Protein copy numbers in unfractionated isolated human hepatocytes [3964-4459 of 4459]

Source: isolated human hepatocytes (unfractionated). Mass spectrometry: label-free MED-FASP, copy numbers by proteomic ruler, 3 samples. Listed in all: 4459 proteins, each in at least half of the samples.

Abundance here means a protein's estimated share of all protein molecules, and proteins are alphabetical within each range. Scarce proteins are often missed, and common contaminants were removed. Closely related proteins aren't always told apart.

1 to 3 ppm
* AAR2 – Protein AAR2 homolog
* AFG2B – ATPase family gene 2 protein homolog B
* AKAP8 – A-kinase anchor protein 8
* AMDHD2 – N-acetylglucosamine-6-phosphate deacetylase
* ATG4B – Cysteine protease ATG4B
* CD36 – Platelet glycoprotein 4
* CDHR5 – Cadherin-related family member 5
* CNOT2 – CCR4-NOT transcription complex subunit 2
* COG7 – Conserved oligomeric Golgi complex subunit 7
* CPB2 – Carboxypeptidase B2
* DDX47 – Probable ATP-dependent RNA helicase DDX47
* DHX16 – Pre-mRNA-splicing factor ATP-dependent RNA helicase DHX16
* DHX29 – ATP-dependent RNA helicase DHX29
* DHX38 – Pre-mRNA-splicing factor ATP-dependent RNA helicase PRP16
* DIPK1A – Divergent protein kinase domain 1A
* DNAJB12 – DnaJ homolog subfamily B member 12
* EFR3A – Protein EFR3 homolog A
* EPS15L1 – Epidermal growth factor receptor substrate 15-like 1
* EXOC8 – Exocyst complex component 8
* FADS2 – Acyl-CoA 6-desaturase
* FASTKD2 – FAST kinase domain-containing protein 2, mitochondrial
* FNTB – Protein farnesyltransferase subunit beta
* FXR2 – RNA-binding protein FXR2
* GOLGA4 – Golgin subfamily A member 4
* GRWD1 – Glutamate-rich WD repeat-containing protein 1
* HLA-C/HLA-H – HLA class I histocompatibility antigen, C alpha chain
* HSDL1 – Inactive hydroxysteroid dehydrogenase-like protein 1
* HSPA13 – Heat shock 70 kDa protein 13
* HTT – Huntingtin
* HYDIN – Hydrocephalus-inducing protein homolog
* IWS1 – Protein IWS1 homolog
* LAMC1 – Laminin subunit gamma-1
* LBP – Lipopolysaccharide-binding protein
* LCMT1 – Leucine carboxyl methyltransferase 1
* MCC – Colorectal mutant cancer protein
* MINPP1 – Multiple inositol polyphosphate phosphatase 1
* MRPL32 – Large ribosomal subunit protein bL32m
* MTIF2 – Translation initiation factor IF-2, mitochondrial
* NCKIPSD – NCK-interacting protein with SH3 domain
* NLE1 – Notchless protein homolog 1
* NMT2 – Glycylpeptide N-tetradecanoyltransferase 2
* NOL9 – Polynucleotide 5'-hydroxyl-kinase NOL9
* NOP53 – Ribosome biogenesis protein NOP53
* NOTCH3 – Neurogenic locus notch homolog protein 3
* NRDC – Nardilysin
* NUB1 – NEDD8 ultimate buster 1
* NUP35 – Nucleoporin NUP35
* OAS1 – 2'-5'-oligoadenylate synthase 1
* OSBPL8 – Oxysterol-binding protein-related protein 8
* PALS1 – Protein PALS1
* PDCD11 – Protein RRP5 homolog
* PDPR – Pyruvate dehydrogenase phosphatase regulatory subunit, mitochondrial
* PDS5A – Sister chromatid cohesion protein PDS5 homolog A
* PEX1 – Peroxisomal ATPase PEX1
* PIGO – GPI ethanolamine phosphate transferase 3, catalytic subunit
* PLOD1 – Procollagen-lysine,2-oxoglutarate 5-dioxygenase 1
* POMGNT2 – Protein O-linked-mannose beta-1,4-N-acetylglucosaminyltransferase 2
* PPFIBP2 – Liprin-beta-2
* PPIL4 – Peptidyl-prolyl cis-trans isomerase-like 4
* PPP1R12A – Protein phosphatase 1 regulatory subunit 12A
* PPP1R21 – Protein phosphatase 1 regulatory subunit 21
* PPP1R3B – Protein phosphatase 1 regulatory subunit 3B
* RALGAPB – Ral GTPase-activating protein subunit beta
* RBM15 – RNA-binding protein 15
* RBM27 – RNA-binding protein 27
* RNF31 – E3 ubiquitin-protein ligase RNF31
* RRP12 – RRP12-like protein
* RTF2 – Replication termination factor 2
* SAP30BP – SAP30-binding protein
* SBF1 – Myotubularin-related protein 5
* SCYL2 – SCY1-like protein 2
* SERPINA6 – Corticosteroid-binding globulin
* SHARPIN – Sharpin
* SLC15A4 – Solute carrier family 15 member 4
* SLC30A5 – Proton-coupled zinc antiporter SLC30A5
* SLC38A10 – Solute carrier family 38 member 10
* SLC4A1AP – Kanadaptin
* SMAP1 – Stromal membrane-associated protein 1
* SMARCA1 – SWI/SNF-related matrix-associated actin-dependent regulator of chromatin subfamily A member 1
* SMARCD2 – SWI/SNF-related matrix-associated actin-dependent regulator of chromatin subfamily D member 2
* SPHK2 – Sphingosine kinase 2
* SYMPK – Symplekin
* SYNE3 – Nesprin-3
* TAP2 – Antigen peptide transporter 2
* TBCC – Tubulin-specific chaperone C
* TFCP2 – Alpha-globin transcription factor CP2
* TMEM63A – Mechanosensitive cation channel TMEM63A
* TRMT1L – tRNA (guanine(27)-N(2))-dimethyltransferase
* TSR1 – Pre-rRNA-processing protein TSR1 homolog
* UBXN7 – UBX domain-containing protein 7
* UBXN8 – UBX domain-containing protein 8
* VPS13A – Intermembrane lipid transfer protein VPS13A
* WDR26 – WD repeat-containing protein 26
* WDR36 – WD repeat-containing protein 36
* WFS1 – Wolframin
* XPO4 – Exportin-4
* YME1L1 – ATP-dependent zinc metalloprotease YME1L1
* ZMAT2 – Zinc finger matrin-type protein 2
* ZPR1 – Zinc finger protein ZPR1

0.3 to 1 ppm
* AATF – Protein AATF
* ABCG5 – ATP-binding cassette sub-family G member 5
* ACAP2 – Arf-GAP with coiled-coil, ANK repeat and PH domain-containing protein 2
* ACSL6 – Long-chain-fatty-acid--CoA ligase 6
* AGO2 – Protein argonaute-2
* AHCYL2 – Adenosylhomocysteinase 3
* AKAP8L – A-kinase anchor protein 8-like
* ALPL – Alkaline phosphatase, tissue-nonspecific isozyme
* ANGPTL3 – Angiopoietin-related protein 3
* ANO6 – Anoctamin-6
* APBA1 – Amyloid-beta A4 precursor protein-binding family A member 1
* AQR – RNA helicase aquarius
* ARFGEF1 – Brefeldin A-inhibited guanine nucleotide-exchange protein 1
* ARHGEF1 – Rho guanine nucleotide exchange factor 1
* ARMC8 – Armadillo repeat-containing protein 8
* ATG16L1 – Autophagy-related protein 16-1
* ATG2A – Autophagy-related protein 2 homolog A
* ATP1A2 – Sodium/potassium-transporting ATPase subunit alpha-2
* ATP2B2 – Plasma membrane calcium-transporting ATPase 2
* ATP7B – Copper-transporting ATPase 2
* B3GALT6 – Beta-1,3-galactosyltransferase 6
* BAIAP2L1 – BAR/IMD domain-containing adapter protein 2-like 1
* BLM – RecQ-like DNA helicase BLM
* BMS1 – Ribosome biogenesis protein BMS1 homolog
* BOD1L1 – Biorientation of chromosomes in cell division protein 1-like 1
* BYSL – Bystin
* C1QC – Complement C1q subcomponent subunit C
* C6orf89 – Bombesin receptor-activated protein C6orf89
* CADM1 – Cell adhesion molecule 1
* CASP1 – Caspase-1
* CCDC134 – Coiled-coil domain-containing protein 134
* CD151 – CD151 antigen
* CDAN1 – Codanin-1
* CDC16 – Cell division cycle protein 16 homolog
* CDK6 – Cyclin-dependent kinase 6
* CEBPZ – CCAAT/enhancer-binding protein zeta
* CERS6 – Ceramide synthase 6
* CHERP – Calcium homeostasis endoplasmic reticulum protein
* CLASP2 – CLIP-associating protein 2
* CLEC11A – C-type lectin domain family 11 member A
* CLGN – Calmegin
* CMTR1 – Cap-specific mRNA (nucleoside-2'-O-)-methyltransferase 1
* COG1 – Conserved oligomeric Golgi complex subunit 1
* COG3 – Conserved oligomeric Golgi complex subunit 3
* COL1A2 – Collagen alpha-2(I) chain
* CPD – Carboxypeptidase D
* CPNE6 – Copine-6
* CPSF2 – Cleavage and polyadenylation specificity factor subunit 2
* CREB3L3 – Cyclic AMP-responsive element-binding protein 3-like protein 3
* CRNKL1 – Crooked neck-like protein 1
* CSNK1E/CSNK1D – Casein kinase I isoform epsilon
* CYFIP2 – Cytoplasmic FMR1-interacting protein 2
* DAAM2/PDXDC1 – Disheveled-associated activator of morphogenesis 2
* DBR1 – Lariat debranching enzyme
* DCAF1 – DDB1- and CUL4-associated factor 1
* DDX54 – ATP-dependent RNA helicase DDX54
* DENND1A – DENN domain-containing protein 1A
* DHX36 – ATP-dependent DNA/RNA helicase DHX36
* DICER1 – Endoribonuclease Dicer
* DIS3L2 – DIS3-like exonuclease 2
* DNAAF5 – Dynein axonemal assembly factor 5
* DNAJC1 – DnaJ homolog subfamily C member 1
* DNAJC10 – DnaJ homolog subfamily C member 10
* DNAJC16 – DnaJ homolog subfamily C member 16
* DNAJC9 – DnaJ homolog subfamily C member 9
* DTNB – Dystrobrevin beta
* EDC4 – Enhancer of mRNA-decapping protein 4
* EEF2K – Eukaryotic elongation factor 2 kinase
* EIPR1 – EARP and GARP complex-interacting protein 1
* ELP5 – Elongator complex protein 5
* EPM2AIP1 – EPM2A-interacting protein 1
* EPPK1 – Epiplakin
* ERCC5 – DNA excision repair protein ERCC-5
* ERICH5 – Glutamate-rich protein 5
* EXOC7 – Exocyst complex component 7
* EXOG – Nuclease EXOG, mitochondrial
* EXOSC10 – Exosome complex component 10
* EXOSC7 – Exosome complex component RRP42
* F10 – Coagulation factor X
* F8A1 – 40-kDa huntingtin-associated protein
* FAM120B – Constitutive coactivator of peroxisome proliferator-activated receptor gamma
* FAM169A – Soluble lamin-associated protein of 75 kDa
* FAM20A – Pseudokinase FAM20A
* FAM91A1 – Protein FAM91A1
* FASTKD5 – FAST kinase domain-containing protein 5, mitochondrial
* FBN1 – Fibrillin-1
* FES – Tyrosine-protein kinase Fes/Fps
* FHIP1B – FHF complex subunit HOOK-interacting protein 1B
* FLNA – Filamin-A
* FMR1 – Fragile X messenger ribonucleoprotein 1
* FRYL – Protein furry homolog-like
* FYTTD1 – UAP56-interacting factor
* GBA2 – Non-lysosomal glucosylceramidase
* GCH1 – GTP cyclohydrolase 1
* GEMIN5 – Gem-associated protein 5
* GIGYF2 – GRB10-interacting GYF protein 2
* GIT2 – ARF GTPase-activating protein GIT2
* GOLGA3 – Golgin subfamily A member 3
* GOLGA5 – Golgin subfamily A member 5
* GPD2 – Glycerol-3-phosphate dehydrogenase, mitochondrial
* GRK3/GRK2 – G protein-coupled receptor kinase 3
* GSDME – Gasdermin-E
* GTF3C1 – General transcription factor 3C polypeptide 1
* GTPBP10 – GTP-binding protein 10
* GTPBP6 – Putative GTP-binding protein 6
* GUF1 – Translation factor GUF1, mitochondrial
* HDDC2 – 5'-deoxynucleotidase HDDC2
* HEATR1 – HEAT repeat-containing protein 1
* HEATR3 – HEAT repeat-containing protein 3
* HEATR5B – HEAT repeat-containing protein 5B
* HGSNAT – Heparan-alpha-glucosaminide N-acetyltransferase
* HIP1 – Huntingtin-interacting protein 1
* HK3 – Hexokinase-3
* HLA-DPB1 – HLA class II histocompatibility antigen, DP beta 1 chain
* HLA-E – HLA class I histocompatibility antigen, alpha chain E
* HSP90AB4P – Putative heat shock protein HSP 90-beta 4
* HSPA4L – Heat shock 70 kDa protein 4L
* IFRD2 – Interferon-related developmental regulator 2
* IKBKB – Inhibitor of nuclear factor kappa-B kinase subunit beta
* INTS1 – Integrator complex subunit 1
* INTS11 – Integrator complex subunit 11
* INTS14 – Integrator complex subunit 14
* INTS3 – Integrator complex subunit 3
* INTS4 – Integrator complex subunit 4
* INTS5 – Integrator complex subunit 5
* IPO11 – Importin-11
* IRF2BP1 – Interferon regulatory factor 2-binding protein 1
* IRS1 – Insulin receptor substrate 1
* ITGAV – Integrin alpha-V
* ITIH3 – Inter-alpha-trypsin inhibitor heavy chain H3
* KANK1 – KN motif and ankyrin repeat domain-containing protein 1
* KCMF1 – E3 ubiquitin-protein ligase KCMF1
* KIF1B – Kinesin-like protein KIF1B
* KNL1 – Outer kinetochore KNL1 complex subunit KNL1
* LARP1B – La-related protein 1B
* LARP4B – La-related protein 4B
* LCLAT1 – Lysocardiolipin acyltransferase 1
* LEMD3 – Inner nuclear membrane protein Man1
* LIG3 – DNA ligase 3
* LPIN2 – Phosphatidate phosphatase LPIN2
* LSG1 – Large subunit GTPase 1 homolog
* LYN – Tyrosine-protein kinase Lyn
* MAGI1 – Membrane-associated guanylate kinase, WW and PDZ domain-containing protein 1
* MAN1B1 – Endoplasmic reticulum mannosyl-oligosaccharide 1,2-alpha-mannosidase
* MAP3K20 – Mitogen-activated protein kinase kinase kinase 20
* MARCHF6 – E3 ubiquitin-protein ligase MARCHF6
* MAST4 – Microtubule-associated serine/threonine-protein kinase 4
* MCMBP – Mini-chromosome maintenance complex-binding protein
* MCUR1 – Mitochondrial calcium uniporter regulator 1
* MET – Hepatocyte growth factor receptor
* MRPL16 – Large ribosomal subunit protein uL16m
* MTERF4 – Transcription termination factor 4, mitochondrial
* MTMR12 – Myotubularin-related protein 12
* MTO1 – 5-taurinomethyluridine-[tRNA] synthase subunit MTO1, mitochondrial
* MYH11 – Myosin-11
* MYO15A – Unconventional myosin-XV
* NAA30 – N-alpha-acetyltransferase 30
* NAA35 – N-alpha-acetyltransferase 35, NatC auxiliary subunit
* NACC1 – Nucleus accumbens-associated protein 1
* NCEH1 – Neutral cholesterol ester hydrolase 1
* NDC1 – Nucleoporin NDC1
* NDUFAF6 – NADH dehydrogenase (ubiquinone) complex I, assembly factor 6
* NELFCD – Negative elongation factor C/D
* NELFE – Negative elongation factor E
* NEMF – Ribosome quality control complex subunit NEMF
* NFKB2 – Nuclear factor NF-kappa-B p100 subunit
* NGLY1 – Peptide-N(4)-(N-acetyl-beta-glucosaminyl)asparagine amidase
* NHLRC1 – E3 ubiquitin-protein ligase NHLRC1
* NID1 – Nidogen-1
* NIPSNAP2 – Protein NipSnap homolog 2
* NOL6 – Nucleolar protein 6
* NOP9 – Nucleolar protein 9
* NOS1AP – Carboxyl-terminal PDZ ligand of neuronal nitric oxide synthase protein
* NPRL3 – GATOR1 complex protein NPRL3
* NR3C1 – Glucocorticoid receptor
* NRBF2 – Nuclear receptor-binding factor 2
* NSMCE3 – Non-structural maintenance of chromosomes element 3 homolog
* NSUN5/NSUN5P2 – 28S rRNA (cytosine-C(5))-methyltransferase
* NUP188 – Nucleoporin NUP188
* NXF1 – Nuclear RNA export factor 1
* NYNRIN – Protein NYNRIN
* PAN2 – PAN2-PAN3 deadenylation complex catalytic subunit PAN2
* PCDH11Y/PCDH11X – Protocadherin-11 Y-linked
* PCM1 – Pericentriolar material 1 protein
* PCNT – Pericentrin
* PDE3B – cGMP-inhibited 3',5'-cyclic phosphodiesterase 3B
* PHC3 – Polyhomeotic-like protein 3
* PI4KA – Phosphatidylinositol 4-kinase alpha
* PIK3C2A – Phosphatidylinositol 4-phosphate 3-kinase C2 domain-containing subunit alpha
* PIK3C3 – Phosphatidylinositol 3-kinase catalytic subunit type 3
* PIK3R4 – Phosphoinositide 3-kinase regulatory subunit 4
* PIP4P1 – Type 1 phosphatidylinositol 4,5-bisphosphate 4-phosphatase
* PLCD1 – 1-phosphatidylinositol 4,5-bisphosphate phosphodiesterase delta-1
* PLEKHA5 – Pleckstrin homology domain-containing family A member 5
* PNPLA7 – Patatin-like phospholipase domain-containing protein 7
* PNPLA8 – Calcium-independent phospholipase A2-gamma
* POGLUT1 – Protein O-glucosyltransferase 1
* POLR2A – DNA-directed RNA polymerase II subunit RPB1
* POP1 – Ribonucleases P/MRP protein subunit POP1
* PPFIA1 – Liprin-alpha-1
* PPIE – Peptidyl-prolyl cis-trans isomerase E
* PPP1R12C – Protein phosphatase 1 regulatory subunit 12C
* PPP3R1 – Calcineurin subunit B type 1
* PRKAB1 – 5'-AMP-activated protein kinase subunit beta-1
* PRKCI – Protein kinase C iota type
* PROS1 – Vitamin K-dependent protein S
* PRPF3 – U4/U6 small nuclear ribonucleoprotein Prp3
* PRRC2A – Protein PRRC2A
* PRRC2C – Protein PRRC2C
* PSEN1 – Presenilin-1
* PSME4 – Proteasome activator complex subunit 4
* PTAR1 – Protein prenyltransferase alpha subunit repeat-containing protein 1
* PTK2 – Focal adhesion kinase 1
* PWP2 – Periodic tryptophan protein 2 homolog
* PYCARD – Apoptosis-associated speck-like protein containing a CARD
* QRICH1 – Transcriptional regulator QRICH1
* RAD50 – DNA repair protein RAD50
* RAF1 – RAF proto-oncogene serine/threonine-protein kinase
* RALGAPA2 – Ral GTPase-activating protein subunit alpha-2
* RALGPS2 – Ras-specific guanine nucleotide-releasing factor RalGPS2
* RANBP10 – Ran-binding protein 10
* RANBP6 – Ran-binding protein 6
* RBBP7 – Histone-binding protein RBBP7
* RBM12B – RNA-binding protein 12B
* RBM28 – RNA-binding protein 28
* RCCD1 – RCC1 domain-containing protein 1
* RELCH – RAB11-binding protein RELCH
* REPS2 – RalBP1-associated Eps domain-containing protein 2
* RICTOR – Rapamycin-insensitive companion of mTOR
* RINT1 – RAD50-interacting protein 1
* RNF123 – E3 ubiquitin-protein ligase RNF123
* RNF130 – E3 ubiquitin-protein ligase RNF130
* RNMT – mRNA cap guanine-N(7) methyltransferase
* RP2 – Protein XRP2
* RPTOR – Regulatory-associated protein of mTOR
* SAFB2 – Scaffold attachment factor B2
* SCAF4 – SR-related and CTD-associated factor 4
* SERPINA10 – Protein Z-dependent protease inhibitor
* SGSH – N-sulphoglucosamine sulphohydrolase
* SH3PXD2A – SH3 and PX domain-containing protein 2A
* SHROOM1 – Protein Shroom1
* SIN3A – Paired amphipathic helix protein Sin3a
* SLC12A7/SLC12A5 – Solute carrier family 12 member 7
* SLC12A9 – Solute carrier family 12 member 9
* SLC1A1 – Excitatory amino acid transporter 3
* SLC23A1 – Solute carrier family 23 member 1
* SLC2A4 – Solute carrier family 2, facilitated glucose transporter member 4
* SLC35A1 – CMP-sialic acid transporter
* SLC50A1 – Sugar transporter SWEET1
* SLC6A1 – Sodium- and chloride-dependent GABA transporter 1
* SPAG7 – Sperm-associated antigen 7
* SPOUT1 – 28S rRNA (uridine-N(3))-methyltransferase
* SPTLC3 – Serine palmitoyltransferase 3
* SRCIN1 – SRC kinase signaling inhibitor 1
* STAG2 – Cohesin subunit SA-2
* STK26 – Serine/threonine-protein kinase 26
* STX16 – Syntaxin-16
* SUN1 – SUN domain-containing protein 1
* SYNE2 – Nesprin-2
* TARS3 – Threonine--tRNA ligase 2, cytoplasmic
* TBC1D4 – TBC1 domain family member 4
* TBC1D5 – TBC1 domain family member 5
* TBCD – Tubulin-specific chaperone D
* TBK1 – Serine/threonine-protein kinase TBK1
* TBL3 – Transducin beta-like protein 3
* TBXAS1 – Thromboxane-A synthase
* TCAIM – T-cell activation inhibitor, mitochondrial
* TCIRG1 – V-type proton ATPase 116 kDa subunit a 3
* TCOF1 – Treacle protein
* TDP2 – Tyrosyl-DNA phosphodiesterase 2
* TEX10 – Testis-expressed protein 10
* TFIP11 – Tuftelin-interacting protein 11
* THOC2 – THO complex subunit 2
* TMEM259 – Membralin
* TMX3 – Protein disulfide-isomerase TMX3
* TOX4 – TOX high mobility group box family member 4
* TRAPPC11 – Trafficking protein particle complex subunit 11
* TRIM22 – E3 ubiquitin-protein ligase TRIM22
* TRIOBP – TRIO and F-actin-binding protein
* TRIP12 – E3 ubiquitin-protein ligase TRIP12
* TRMT1 – tRNA (guanine(26)-N(2))-dimethyltransferase
* TRMU – Mitochondrial tRNA-specific 2-thiouridylase 1
* TSR2 – Pre-rRNA-processing protein TSR2 homolog
* TTN – Titin
* TUBGCP3 – Gamma-tubulin complex component 3
* UBE2O – (E3-independent) E2 ubiquitin-conjugating enzyme
* UBR2 – E3 ubiquitin-protein ligase UBR2
* UBR3 – E3 ubiquitin-protein ligase UBR3
* USP40 – Ubiquitin carboxyl-terminal hydrolase 40
* USP8 – Ubiquitin carboxyl-terminal hydrolase 8
* VCPIP1 – Deubiquitinating protein VCPIP1
* VIPAS39 – Spermatogenesis-defective protein 39 homolog
* VPS50 – Syndetin
* WASH6P/WASH3P/WASH2P/… – WAS protein family homolog 6
* WDR24 – GATOR2 complex protein WDR24
* WDR35 – WD repeat-containing protein 35
* WDR37 – WD repeat-containing protein 37
* WDR59 – GATOR2 complex protein WDR59
* WWP1 – NEDD4-like E3 ubiquitin-protein ligase WWP1
* XIRP2 – Xin actin-binding repeat-containing protein 2
* XPC – DNA repair protein complementing XP-C cells
* YTHDC1 – YTH domain-containing protein 1
* ZFYVE1 – Zinc finger FYVE domain-containing protein 1
* ZNF638 – Zinc finger protein 638
* ZZEF1 – Zinc finger ZZ-type and EF-hand domain-containing protein 1

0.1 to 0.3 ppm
* AHCTF1 – Protein ELYS
* AKAP9 – A-kinase anchor protein 9
* ANKHD1 – Ankyrin repeat and KH domain-containing protein 1
* ANTXR2 – Anthrax toxin receptor 2
* AR – Androgen receptor
* ARID1A – AT-rich interactive domain-containing protein 1A
* ARSB – Arylsulfatase B
* BAZ1B – Tyrosine-protein kinase BAZ1B
* BIRC6 – Dual E2 ubiquitin-conjugating enzyme/E3 ubiquitin-protein ligase BIRC6
* CEMIP2 – Cell surface hyaluronidase CEMIP2
* COL1A1 – Collagen alpha-1(I) chain
* COQ8B – Atypical kinase COQ8B, mitochondrial
* DDX19A – ATP-dependent RNA helicase DDX19A
* DDX24 – ATP-dependent RNA helicase DDX24
* DEPDC5 – GATOR1 complex protein DEPDC5
* DIDO1 – Death-inducer obliterator 1
* DNM1 – Dynamin-1
* DOCK4 – Dedicator of cytokinesis protein 4
* DOCK7 – Dedicator of cytokinesis protein 7
* DRC7 – Dynein regulatory complex subunit 7
* DST – Dystonin
* EIF2D – Eukaryotic translation initiation factor 2D
* ENGASE – Cytosolic endo-beta-N-acetylglucosaminidase
* EPB41L2 – Band 4.1-like protein 2
* EXOC2 – Exocyst complex component 2
* FURIN – Furin
* GNL3 – Guanine nucleotide-binding protein-like 3
* GTPBP3 – 5-taurinomethyluridine-[tRNA] synthase subunit GTPB3, mitochondrial
* HKDC1 – Hexokinase HKDC1
* HMGCR – 3-hydroxy-3-methylglutaryl-coenzyme A reductase
* HOOK3 – Protein Hook homolog 3
* HSPG2 – Basement membrane-specific heparan sulfate proteoglycan core protein
* IPO8 – Importin-8
* ITPR3 – Inositol 1,4,5-trisphosphate-gated calcium channel ITPR3
* KIF12 – Kinesin-like protein KIF12
* LNPEP – Leucyl-cystinyl aminopeptidase
* LRRC28 – Leucine-rich repeat-containing protein 28
* LTN1 – E3 ubiquitin-protein ligase listerin
* MAST3 – Microtubule-associated serine/threonine-protein kinase 3
* MCM3AP – Germinal-center associated nuclear protein
* MCM7 – DNA replication licensing factor MCM7
* MEPCE – 7SK snRNA methylphosphate capping enzyme
* MICU3 – Calcium uptake protein 3, mitochondrial
* MPRIP – Myosin phosphatase Rho-interacting protein
* MTMR14 – Phosphatidylinositol-3,5-bisphosphate 3-phosphatase MTMR14
* NBEAL1 – Neurobeachin-like protein 1
* NBN – Nibrin
* OAS2 – 2'-5'-oligoadenylate synthase 2
* PANX1 – Pannexin-1
* PARD3 – Partitioning defective 3 homolog
* PARP14 – Protein mono-ADP-ribosyltransferase PARP14
* PCIF1 – mRNA (2'-O-methyladenosine-N(6)-)-methyltransferase
* PCSK6 – Proprotein convertase subtilisin/kexin type 6
* PIK3C2G – Phosphatidylinositol 3-kinase C2 domain-containing subunit gamma
* PLOD2 – Procollagen-lysine,2-oxoglutarate 5-dioxygenase 2
* POLRMT – DNA-directed RNA polymerase, mitochondrial
* PPIL2 – RING-type E3 ubiquitin-protein ligase PPIL2
* PPP6R1 – Serine/threonine-protein phosphatase 6 regulatory subunit 1
* RGPD3/RGPD4 – RanBP2-like and GRIP domain-containing protein 3
* RPRD2 – Regulation of nuclear pre-mRNA domain-containing protein 2
* SIRPA/SIRPB1 – Tyrosine-protein phosphatase non-receptor type substrate 1
* SORCS2 – VPS10 domain-containing receptor SorCS2
* SUGP2 – SURP and G-patch domain-containing protein 2
* SVIL – Supervillin
* SYNE1 – Nesprin-1
* TAF6 – Transcription initiation factor TFIID subunit 6
* TASOR2 – Protein TASOR 2
* TEX2 – Testis-expressed protein 2
* TLN2 – Talin-2
* TRAPPC8 – Trafficking protein particle complex subunit 8
* TRIM14 – Tripartite motif-containing protein 14
* TRIM47 – E3 ubiquitin-protein ligase TRIM47
* TRIP11 – Thyroid receptor-interacting protein 11
* TTLL7 – Tubulin polyglutamylase TTLL7
* UBR1 – E3 ubiquitin-protein ligase UBR1
* UNC13B – Protein unc-13 homolog B
* USP4 – Ubiquitin carboxyl-terminal hydrolase 4
* VPS16 – Vacuolar protein sorting-associated protein 16 homolog
* XPO5 – Exportin-5
* XRN1 – 5'-3' exoribonuclease 1
* YLPM1 – YLP motif-containing protein 1

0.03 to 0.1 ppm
* BTAF1 – TATA-binding protein-associated factor 172
* CENPF – Centromere protein F
* DDX60 – Probable ATP-dependent RNA helicase DDX60
* IPO13 – Importin-13
* MDN1 – Midasin
* MYH1/MYH2 – Myosin-1
* SIGLEC1 – Sialoadhesin
* STAB2 – Stabilin-2
* UTP20 – Small subunit processome component 20 homolog
* VPS13D – Intermembrane lipid transfer protein VPS13D

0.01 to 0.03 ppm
* SMCHD1 – Structural maintenance of chromosomes flexible hinge domain-containing protein 1